# Uncharacterized protein, isoform B (CT19744) in Drosophila melanogaster

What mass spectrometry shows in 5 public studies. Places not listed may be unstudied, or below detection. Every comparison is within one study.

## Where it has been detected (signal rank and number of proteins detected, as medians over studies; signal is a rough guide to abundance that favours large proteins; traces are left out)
  head  no. 580 of 5800 (2 studies, 500 to 660)
  whole body  no. 780 of 4300 (2 studies, 680 to 880)

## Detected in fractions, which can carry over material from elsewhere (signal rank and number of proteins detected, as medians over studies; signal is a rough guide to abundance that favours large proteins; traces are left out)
  brain, mitochondria  no. 290 of 2000 (1 study)

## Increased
  P. entomophila infection (6 h) vs uninfected — dissected guts of adult male Drosophila melanogaster — 1.6× (n=5)
  P. entomophila infection (16 h) vs uninfected — dissected guts of adult male Drosophila melanogaster — 1.6× (n=5)